# Homo sapiens DCUN1D4 (DCN1-like protein 4)

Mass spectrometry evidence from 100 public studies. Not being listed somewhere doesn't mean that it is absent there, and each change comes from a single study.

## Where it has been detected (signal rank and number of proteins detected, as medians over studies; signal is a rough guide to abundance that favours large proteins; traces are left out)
- LGG275 astrocytoma cells [#700 of 5300 (1 study)]
- blastocyst [#1400 of 5800 (1 study)]
- HEK293 Flp-In cells [#2800 of 8400 (1 study)]
- germinal vesicle oocytes [#2400 of 6000 (1 study)]
- EBC-1 cells [#2600 of 7100 (1 study)]
- A2780 cells [#2700 of 7300 (1 study)]
- HEL cells [#2400 of 5500 (1 study)]
- Huh7 cells (Homo sapiens with Severe acute respiratory syndrome coronavirus 2) [#2800 of 7600 (1 study)]
- HepG2 cells [#3200 of 6900 (4 studies, 2400 to 5700)]
- cerebral organoids [#3200 of 6800 (2 studies, 2200 to 4200)]
- Huh7 cells [#3800 of 8700 (4 studies, 2700 to 5600)]
- U2OS cells [#3700 of 8000 (3 studies, 2400 to 5400)]
- Kasumi-1 cells [#2700 of 4200 (1 study)]
- Huh7 cells (Homo sapiens with MERS coronavirus) [#3500 of 6900 (1 study)]
- UM-UC-3 cells [#3100 of 5200 (1 study)]
- 293T cells (Homo sapiens with Severe acute respiratory syndrome coronavirus 2) [#3800 of 7600 (1 study)]
- 293T cells [#3800 of 7600 (1 study)]
- A375 cells [#4300 of 9000 (1 study)]
- Huh7 cells (Homo sapiens with SARS coronavirus) [#3700 of 6500 (1 study)]
- trophectoderm-like cells [#4400 of 8600 (1 study)]
- A549 cells [#4200 of 7800 (6 studies, 940 to 5900)]
- SW480 cells [#4400 of 8500 (2 studies, 4200 to 4600)]
- neurons [#3600 of 5800 (1 study)]
- GP2d cells [#3900 of 6200 (1 study)]
- T-REx-293 cells [#4700 of 8900 (1 study)]
- double-positive cells [#3800 of 5800 (1 study)]
- HCT116 cells [#4900 of 9000 (1 study)]
- HEK293T cells [#4600 of 8000 (8 studies, middle half 3800 to 5100)]
- HEK293 cells [#4800 of 8500 (8 studies, middle half 3900 to 5400)]
- HAP1 cells [#4500 of 7100 (3 studies, 3400 to 5800)]
- SW620 cells [#4900 of 7900 (1 study)]
- pericytes (Homo sapiens with Human immunodeficiency virus 1 with Severe acute respiratory syndrome coronavirus 2) [#4500 of 6500 (1 study)]
- MCF7 and T47D cells [#4800 of 7400 (1 study)]
- EA.hy926 cells [#5000 of 7900 (2 studies, 3700 to 6300)]
- HFFF-TERT fibroblasts [#4700 of 7000 (1 study)]
- GSC456 glioblastoma stem cells [#4700 of 7000 (1 study)]
- LNCaP cells [#5300 of 8800 (1 study)]
- NCI-H660 cells [#5500 of 9500 (1 study)]
- HFFF-TERT fibroblasts (Homo sapiens with Vaccinia virus) [#4800 of 7200 (1 study)]
- OECM-1 cells [#4600 of 6700 (1 study)]
- PC-3 cells [#5000 of 7700 (2 studies, 4100 to 6000)]
- SH-SY5Y cells [#5500 of 9400 (3 studies, 4000 to 6100)]
- SUM159PT cells [#4900 of 7200 (1 study)]
- PANC-1 cells [#5300 of 8500 (2 studies, 5100 to 5500)]
- embryoid bodies [#4900 of 7200 (1 study)]
- glioblastoma [#5300 of 8300 (2 studies, 4400 to 6200)]
- melanoma cells [#5100 of 7400 (1 study)]
- 22Rv1 cells [#5000 of 7300 (1 study)]
- hESC-derived organoids [#5000 of 7200 (1 study)]
- iPSC-derived neuronal cells [#5200 of 7600 (1 study)]
- induced pluripotent stem cells [#5500 of 8400 (2 studies, 5000 to 6000)]
- iPSC-derived neural cells [#5600 of 8300 (1 study)]
- MDA-MB-468 cells [#6800 of 11000 (1 study)]
- 1321N1 cells [#6900 of 11000 (1 study)]
- LS180 cells [#7200 of 11000 (1 study)]
- SK-MEL-28 cells [#7300 of 11000 (1 study)]
- Merkel cell carcinoma xenograft tumor (Homo sapiens with Mus musculus) [#7400 of 11000 (1 study)]

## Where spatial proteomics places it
- nucleus [U2OS cells, NCI-H1568 cells, NCI-H2009 cells, Flp-In 293 cells]
- cytosol (UniProt gives nucleus) [SGBS adipocytes, SGBS preadipocytes]

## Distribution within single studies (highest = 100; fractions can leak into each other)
- CCRF-HSB-2 cells 100, ALL-SIL cells 82, CCRF-CEM cells 75, COG-LL-332h cells 73, down to NALL-1 cells 33

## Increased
- 1% O2 vs 20% O2 for 7 days — primary human coronary artery endothelial cells cultured for 7 days — 1.6x (n=5)
- NDUFAF4 knockout vs wild type — human HEK293T cells — 1.7x (n=3)
- day 7 of neuronal induction vs undifferentiated iPSCs — human iPSC-derived cells carrying doxycycline-inducible NGN2, cultured feeder-free — 1.6x (n=3)
- day 14 of neuronal induction vs undifferentiated iPSCs — human iPSC-derived cells carrying doxycycline-inducible NGN2, cultured feeder-free — 1.6x (n=3)
- chronic BRAF-inhibitor resistant vs parental, both DMSO-treated — human K029A melanoma cells — 1.8x (n=3)
- 5 uM brequinar (7 days) vs DMSO — human PaTu-8902 pancreatic cancer cells — 1.9x (n=3)
- 10 µM TBBPA vs DMSO (4 days) — in vitro differentiated human SGBS adipocytes — 1.7x (n=4)
- 10 µM TCBPA vs DMSO (4 days) — in vitro differentiated human SGBS adipocytes — 1.6x (n=4)
- 10 µM TCBPA vs DMSO (8 days) — in vitro differentiated human SGBS adipocytes — 2x (n=4)

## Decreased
- embryoid body differentiation vs undifferentiated stem cells — embryoid bodies differentiated from human HS980 embryonic stem cells vs human HS980 embryonic stem cells — 1.5x (n=3)
- auxin-induced UPF1 depletion (24 h) vs DMSO — human HCT116 cells with auxin-inducible degron-tagged UPF1 — 1.8x (n=4)
- NDUFB3 knockout vs wild type — human HEK293T cells — 7x (n=3)
- MERS-CoV infection (24 h) vs mock — human Huh7 hepatoma cells — 1.5x (n=3)
- Inflachromene (5 days) vs untreated — proliferative early-passage human IMR90 lung fibroblasts — 1.6x (n=3)
- day 8 vs day 0 of neuronal differentiation — H9 human embryonic stem cells differentiating into induced neurons by NGN2 induction — 1.4x (n=2)
- day 10 vs day 0 of neuronal differentiation — H9 human embryonic stem cells differentiating into induced neurons by NGN2 induction — 1.7x (n=2)
- day 12 vs day 0 of neuronal differentiation — H9 human embryonic stem cells differentiating into induced neurons by NGN2 induction — 1.3x (n=2)
- day 21 of differentiation vs day 0 iPSCs — human Ff-I01 iPSCs differentiated into hepatocyte-like cells in 2D culture — 6.8x (n=3)
- CD44 siRNA knockdown vs control — human MDA-MB-231 breast cancer cells — 1.5x (n=3)
- palbociclib (7 days) vs DMSO, in serum-containing medium — human MDA-MB-231 breast cancer cells — 1.6x (n=2)
- palbociclib (7 days) vs DMSO, serum-free medium for the last 24 h — human MDA-MB-231 breast cancer cells — 1.5x (n=3)
- doxycycline-induced CTTN knockdown vs uninduced — Mel-167 circulating melanoma tumor cell line with doxycycline-inducible CTTN shRNA — 2.3x (n=3)
- MVA infection (12 h) vs mock-infected (12 h) — PMA-differentiated human THP-1 macrophages — 1.5x (n=2)
- MVA infection with cytosine arabinoside (12 h) vs mock-infected (12 h) — PMA-differentiated human THP-1 macrophages — 1.5x (n=2)
- temozolomide for 6 days vs untreated — human U251 glioblastoma cells under continuous temozolomide treatment — 2.4x (n=5)

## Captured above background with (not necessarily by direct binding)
- BioID2-CRBN pull-down vs control — streptavidin pull-downs of biotinylated proteins from cultured human epithelial cells expressing BioID2 constructs — 2.7x (n=5)
- BioID2-LRRK2 pull-down vs BioID2 tag alone — BioID2 streptavidin pull-downs from human HEK293T cells — 9.4x (n=9)
- BioID2-NRBP1 pull-down vs BioID2 alone — streptavidin pull-downs of biotinylated proteins from human MDA-MB-231 cells expressing myc-BioID2, grown with biotin — 3.6x (n=3)

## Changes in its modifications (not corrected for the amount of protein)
- S71 phosphorylation (Q92564): vvDD-IL2 vaccinia virus infection vs mock — human PANC-1 pancreatic carcinoma cells — 1.8x lower (n=4)
- S71 phosphorylation (Q92564): DYRK1B-SFB overexpression (doxycycline, 36 h) vs DYRK1B control line — human RPE1 epithelial cells — 1.7x lower (n=2)
- S71 phosphorylation (Q92564): LB-100 (4 µM, 12 h) vs untreated — human SW-480 colorectal adenocarcinoma cells — quantified only in LB-100 (n=4)
- S76 phosphorylation (Q92564): 8 days vs 0 min of differentiation — human pluripotent stem cells differentiating into cerebral organoids — 1.4x lower (n=4)